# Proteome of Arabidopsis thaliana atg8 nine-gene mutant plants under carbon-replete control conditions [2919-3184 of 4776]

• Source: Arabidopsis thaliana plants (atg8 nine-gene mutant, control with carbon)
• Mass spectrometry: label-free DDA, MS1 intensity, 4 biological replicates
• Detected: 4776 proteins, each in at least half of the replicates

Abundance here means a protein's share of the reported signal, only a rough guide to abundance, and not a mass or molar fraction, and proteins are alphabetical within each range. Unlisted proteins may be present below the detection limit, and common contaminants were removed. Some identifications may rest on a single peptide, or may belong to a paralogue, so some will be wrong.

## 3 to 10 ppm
• 5FCL, 5-formyltetrahydrofolate cyclo-ligase, mitochondrial
• ABA2, Xanthoxin dehydrogenase
• AGD8, Probable ADP-ribosylation factor GTPase-activating protein AGD8
• AGO4, Protein argonaute 4
• AGP31, Non-classical arabinogalactan protein 31
• AIG2LD, AIG2-like protein D
• AIR9, 187-kDa microtubule-associated protein AIR9
• ALDH3H1, Aldehyde dehydrogenase family 3 member H1
• ALKBH10B, RNA demethylase ALKBH10B
• APR3, 5'-adenylylsulfate reductase 3, chloroplastic
• ASB1, Anthranilate synthase beta subunit 1, chloroplastic
• At1g04430, Probable methyltransferase PMT8
• At1g05320, Uncharacterized protein At1g05320
• At1g07830, Large ribosomal subunit protein uL29m
• At1g13690, (thale cress) hypothetical protein
• At1g21350, At1g21350
• At1g21400, 2-oxoisovalerate dehydrogenase subunit alpha 1, mitochondrial
• At1g21630, Arabidopsis thaliana EH domain containing protein 2
• At1g21670, (thale cress) hypothetical protein
• At1g26815, FBD domain family
• At1g27030, 2-oxoadipate dioxygenase/decarboxylase
• At1g28580, GDSL esterase/lipase At1g28580
• At1g29040, 50S ribosomal protein L34
• At1g29350, RNA polymerase II degradation factor-like protein (DUF1296)
• At1g33780, Electron transporter, putative (DUF179)
• At1g35190, Fe2OG dioxygenase domain-containing protein
• At1g41830, SKU5-similar 6, SKU5 SIMILAR 6
• At1g42480, TLR4 regulator/MIR-interacting MSAP protein
• At1g45015, MD-2-related lipid recognition domain-containing protein
• At1g47820, (thale cress) hypothetical protein
• At1g52780, RING-type E3 ubiquitin transferase
• AT1G54090.1, exocyst subunit exo70 family protein D2
• At1g56110, homolog of nucleolar protein NOP56
• At1g57770, FAD/NAD(P)-binding oxidoreductase family protein
• At1g65270, ER membrane protein complex subunit 10
• AT1G65540.3, leucine zipper-EF-hand-containing transmembrane protein 2
• At1g73110, Ribulose bisphosphate carboxylase/oxygenase activase, chloroplastic
• At1g73940, (thale cress) hypothetical protein
• At2g03510, Expressed protein
• At2g04690, Pyridoxamine 5'-phosphate oxidase family protein
• At2g10615, Uncharacterized protein
• At2g18330, ATPase family AAA Domain-containing protein 3B1, SHOT1 Binding ATPase 3
• At2g20020, CRS2-associated factor 1, chloroplastic
• At2g20060, Large ribosomal subunit protein uL4m
• At2g22230, 3-hydroxyacyl-[acyl-carrier-protein] dehydratase
• At2g24990, Serine/threonine-protein kinase RIO1
• At2g25355, Ribosomal RNA-processing protein 40
• At2g30620, Histone H1.2
• At2g34160, Uncharacterized protein At2g34160
• At2g37020, Translin family protein
• AT2G37970.1, haem-binding protein 2, cytosolic heme (tetrapyrrole) binding protein 2
• At2g39795, Uncharacterized protein At2g39795, mitochondrial
• At2g41380, (thale cress) hypothetical protein
• At2g41950, At2g41950/T6D20.26
• At2g42060, Phorbol-ester/DAG-type domain-containing protein
• At2g43610, Endochitinase At2g43610
• At2g46080, BYPASS 2
• At2g46140, Desiccation-related protein At2g46140
• At2g47640, Small nuclear ribonucleoprotein Sm D2
• At3g02420, AT3g02420/F16B3_5
• At3g03070, NADH dehydrogenase [ubiquinone] iron-sulfur protein 6, mitochondrial
• At3g05130, Uncharacterized protein
• At3g06610, DNA-binding enhancer protein-like protein
• At3g07680, Transmembrane emp24 domain-containing protein p24beta2
• AT3G14900.1, EMBRYO DEFECTIVE 3120
• At3g15810, Protein LURP-one-related 12
• At3g18410, NADH dehydrogenase [ubiquinone] 1 beta subcomplex subunit 10-B
• At3g18580, Mitochondrial single-stranded binding protein 2
• At3g20230, Ribosomal L18p/L5e family protein
• At3g26700, non-specific serine/threonine protein kinase
• At3g27570, AT3g27570/MMJ24_12
• At3g51660, MIF/D-DT-like 3
• AT3G52230.1
• AT3G57220.1
• At3g58180, Deoxyhypusine hydroxylase
• At3g58470, Protein-lysine N-methyltransferase At3g58470
• At4g03150, Uncharacterized protein
• At4g04760, Sugar transporter ERD6-like 15
• At4g10050, protein phosphatase methylesterase
• At4g11800, Uncharacterized protein AT4g11800
• At4g13350, NSP (nuclear shuttle protein)-interacting GTPase
• AT4G17720.1, INVOLVED IN rRNA PROCESSING 3, BPA1-Like 1
• At4g22485, Bifunctional inhibitor/lipid-transfer protein/seed storage 2S albumin superfamily protein
• At4g23050, non-specific serine/threonine protein kinase
• At4g23620, Ribosomal protein L25/Gln-tRNA synthetase, anti-codon-binding domain-containing protein
• At4g26220, Probable caffeoyl-CoA O-methyltransferase At4g26220
• At4g27130, Protein translation factor SUI1 homolog 1
• At4g29270, Acid phosphatase
• At4g29870, At4g29870
• At4g31340, Uncharacterized protein At4g31340
• At4g33400, DEFECTIVE EMBRYO AND MERISTEMS 1
• At4g33540, Metallo-beta-lactamase family protein
• At4g34215, Probable carbohydrate esterase At4g34215
• At5g01010, Uncharacterized protein At5g01010
• At5g06120, ARM repeat superfamily protein
• At5g06660, Calcium load-activated calcium channel
• At5g07030, Peptidase A1 domain-containing protein
• At5g07830, Heparanase-like protein 1
• AT5G16280.1
• AT5G17070.1
• At5g20950, Beta-D-glucan exohydrolase-like protein
• At5g21105, L-ascorbate oxidase
• At5g24840, tRNA (guanine-N(7)-)-methyltransferase
• At5g26110, non-specific serine/threonine protein kinase
• At5g39080, Uncharacterized protein
• At5g42570, Endoplasmic reticulum transmembrane protein
• AT5G44020.1
• At5g44320, Eukaryotic translation initiation factor 3 subunit D
• At5g45590, (thale cress) hypothetical protein
• At5g46230, Uncharacterized protein At5g46230
• At5g48220, indole-3-glycerol-phosphate synthase
• At5g50680, SUMO activating enzyme 1B, ARABIDOPSIS THALIANA SUMO ACTIVATING ENZYME 1B
• AT5G52210.1, GTP-binding protein 1
• At5g55610, Isopentenyl-diphosphate delta-isomerase
• At5g59680, Probable LRR receptor-like serine/threonine-protein kinase At5g59680
• At5g60460, Protein transport protein Sec61 subunit beta
• At5g61220, (thale cress) hypothetical protein
• At5g64400, (thale cress) hypothetical protein
• At5g65950, Response to Oligogalacturonide-2
• At5g67290, Uncharacterized protein At5g67290
• ATG7, Ubiquitin-like modifier-activating enzyme atg7
• ATP6-1, ATP synthase subunit a-1
• ATXR2, Histone-lysine N-methyltransferase ATXR2
• BET11, Bet1-like SNARE 1-1
• BGAL6, Beta-galactosidase 6
• BGLU46, Beta-glucosidase 46
• BIO3-BIO1, Bifunctional dethiobiotin synthetase/7,8-diamino-pelargonic acid aminotransferase, mitochondrial
• BSK7, Serine/threonine-protein kinase BSK7
• CALS12, Callose synthase 12
• CAT9, Cationic amino acid transporter 9, chloroplastic
• CESA2, Cellulose synthase A catalytic subunit 2 [UDP-forming]
• CFM3B, CRM-domain containing factor CFM3B, chloroplastic
• CKS2, Cyclin-dependent kinases regulatory subunit 2
• CLH1, Chlorophyllase-1
• CM2, Chorismate mutase 2
• COG3, Conserved oligomeric Golgi complex subunit 3
• CP12-2, Calvin cycle protein CP12-2, chloroplastic
• CSD1, Superoxide dismutase [Cu-Zn] 1
• CSD2, Superoxide dismutase [Cu-Zn] 2, chloroplastic
• CSN8, COP9 signalosome complex subunit 8
• CTPA2, Carboxyl-terminal-processing peptidase 2, chloroplastic
• CUL3A, Cullin-3A
• CWINV6, Beta-fructofuranosidase, insoluble isoenzyme CWINV6
• CYC1-2, Cytochrome c1 2, heme protein, mitochondrial
• CYP71, Peptidyl-prolyl cis-trans isomerase CYP71
• CYP71B23, Cytochrome P450 71B23
• CYP71B26, Cytochrome P450 71B26
• CYS3, Cysteine proteinase inhibitor 3
• CYS4, Cysteine proteinase inhibitor 4
• D2HGDH, D-2-hydroxyglutarate dehydrogenase, mitochondrial
• DBP, Remorin
• DHAPRD, Glycerol-3-phosphate dehydrogenase [NAD(+)] 1, chloroplastic
• DPL1, Sphingosine-1-phosphate lyase
• EIF4G, Eukaryotic translation initiation factor 4G
• EXPA1, Expansin-A1
• FAMT, Farnesoic acid carboxyl-O-methyltransferase
• FKGP, Bifunctional fucokinase/GDP-fucose pyrophosphorylase
• FTA, Protein farnesyltransferase/geranylgeranyltransferase type-1 subunit alpha
• GEK1, D-aminoacyl-tRNA deacylase
• GET3D, ATPase GET3D, chloroplastic
• GGP3, Gamma-glutamyl peptidase 3
• GLB3, Two-on-two hemoglobin-3
• GLCNAC1PUT2, UDP-N-acetylglucosamine diphosphorylase 2
• GSTU24, Glutathione S-transferase U24
• GSTU25, Glutathione S-transferase U25
• GYRA, DNA gyrase subunit A, chloroplastic/mitochondrial
• HCF244, Protein HIGH CHLOROPHYLL FLUORESCENCE PHENOTYPE 244, chloroplastic
• HISN3, 1-(5-phosphoribosyl)-5-[(5-phosphoribosylamino)methylideneamino] imidazole-4-carboxamide isomerase HISN3, chloroplastic
• HSP90-4, Heat shock protein 90-4
• HULK2, Protein HUA2-LIKE 2
• IBR3, Probable acyl-CoA dehydrogenase IBR3
• ILL1, IAA-amino acid hydrolase ILR1-like 1
• ISE2, DExH-box ATP-dependent RNA helicase DExH15 chloroplastic
• JAL20, Jacalin-related lectin 20
• JAL4, Jacalin-related lectin 4
• KIN14A, Kinesin-like protein KIN-14A
• KIN14K, Kinesin-like protein KIN-14K
• KTI5, Kunitz trypsin inhibitor 5
• LCY1, Lycopene beta cyclase, chloroplastic
• LHCA1, Chlorophyll a-b binding protein 6, chloroplastic
• LIF2, Heterogeneous nuclear ribonucleoprotein Q
• LSMT-L, [Fructose-bisphosphate aldolase]-lysine N-methyltransferase, chloroplastic
• LTPG6, Non-specific lipid transfer protein GPI-anchored 6
• MAG5, Protein transport protein SEC16A homolog
• MAPDA, N6-mAMP deaminase
• MBS2, Protein METHYLENE BLUE SENSITIVITY 2
• MCM5, DNA replication licensing factor MCM5
• MIOX2, Inositol oxygenase 2
• ML1, Protein MEI2-like 1
• MO2, Monooxygenase 2
• MS3, 5-methyltetrahydropteroyltriglutamate--homocysteine methyltransferase 3, chloroplastic
• MSI3, WD-40 repeat-containing protein MSI3
• MSRB1, Peptide methionine sulfoxide reductase B1, chloroplastic
• ND1, NADH-ubiquinone oxidoreductase chain 1
• NEET, CDGSH iron-sulfur domain-containing protein NEET
• NIT2, Nitrilase 2
• NUDT19, Nudix hydrolase 19, chloroplastic
• OBAP2A, Oil body-associated protein 2A
• OEP24B, Outer envelope pore protein 24B, chloroplastic
• OFUT27, O-fucosyltransferase 27
• OTU1, OVARIAN TUMOR DOMAIN-containing deubiquitinating enzyme 1
• PANK1, Pantothenate kinase 1
• PAP4, Purple acid phosphatase 4
• PAP9, Probable plastid-lipid-associated protein 9, chloroplastic
• PAS2, Very-long-chain (3R)-3-hydroxyacyl-CoA dehydratase PASTICCINO 2
• PBC2, Proteasome subunit beta type-3-B
• PCAP2, Plasma membrane-associated cation-binding protein 2
• PCK2, Phosphoenolpyruvate carboxykinase (ATP) 2
• PDF2.2, Defensin-like protein 2
• PER23, Peroxidase 23
• PER3, Peroxidase 3
• PIP1-5, Probable aquaporin PIP1-5
• PIP2-6, Probable aquaporin PIP2-6
• PLDDELTA, Phospholipase D delta
• PPC4-2, Probable protein phosphatase 2C 21
• PPCS1, Phosphopantothenate--cysteine ligase 1
• PPL1, PsbP-like protein 1, chloroplastic
• PSRP6, Large ribosomal subunit protein cL38
• PTAC10, Protein PLASTID TRANSCRIPTIONALLY ACTIVE 10
• PUX4, Plant UBX domain-containing protein 4
• RABA4B, Ras-related protein RABA4b
• RABB1B, Ras-related protein RABB1b
• RBCX2, Chaperonin-like RbcX protein 2, chloroplastic
• RBSK, Ribokinase
• RH11, DEAD-box ATP-dependent RNA helicase 11
• RH39, DEAD-box ATP-dependent RNA helicase 39
• RLK902, Probable inactive receptor kinase RLK902
• RNP1, Heterogeneous nuclear ribonucleoprotein 1
• RPL13AC, Large ribosomal subunit protein uL13x
• RPL18A1, Large ribosomal subunit protein eL20z
• RPS9M, Small ribosomal subunit protein uS9m
• RTNLB4, Reticulon-like protein B4
• RTNLB5, Reticulon-like protein B5
• SAE2, SUMO-activating enzyme subunit 2
• SKD1, Protein SUPPRESSOR OF K(+) TRANSPORT GROWTH DEFECT 1
• SMD3A, Small nuclear ribonucleoprotein SmD3a
• SPS3, Solanesyl diphosphate synthase 3, chloroplastic/mitochondrial
• STL2P, SEC12-like protein 2
• SYP43, Syntaxin-43
• TAAC, Thylakoid ADP,ATP carrier protein, chloroplastic
• TGD2, Protein TRIGALACTOSYLDIACYLGLYCEROL 2, chloroplastic
• TIC20-II, Protein TIC 20-II, chloroplastic
• TIC55, Protein TIC 55, chloroplastic
• TIM10, Mitochondrial import inner membrane translocase subunit TIM10
• TOC34, Translocase of chloroplast 34, chloroplastic
• TOL2, TOM1-like protein 2
• TOM5, Mitochondrial import receptor subunit TOM5 homolog
• TPS5, Alpha,alpha-trehalose-phosphate synthase [UDP-forming] 5
• TRZ4, tRNAse Z TRZ4, mitochondrial
• TSO2, Ribonucleoside-diphosphate reductase small chain C
• TTM3, Triphosphate tunnel metalloenzyme 3
• UBC30, Ubiquitin-conjugating enzyme E2 30
• UBC5, Ubiquitin-conjugating enzyme E2 5
• UGE4, UDP-glucose 4-epimerase 4
• UGT71B1, UDP-glycosyltransferase 71B1
• UGT71C1, Flavonol 3-O-glucosyltransferase UGT71C1
• UGT71C4, Flavonol 3-O-glucosyltransferase UGT71C4
• UGT79B2, UDP-glycosyltransferase 79B2
• UGT92A1, UDP-glycosyltransferase 92A1
• UXS1, UDP-glucuronic acid decarboxylase 1
• VAMP721, Vesicle-associated membrane protein 721
• VHA-d1, V-type proton ATPase subunit d1
• VPS35C, Vacuolar protein sorting-associated protein 35C
• WIN2, Probable protein phosphatase 2C 59
• XTH8, Probable xyloglucan endotransglucosylase/hydrolase protein 8
• Y14, RNA-binding protein Y14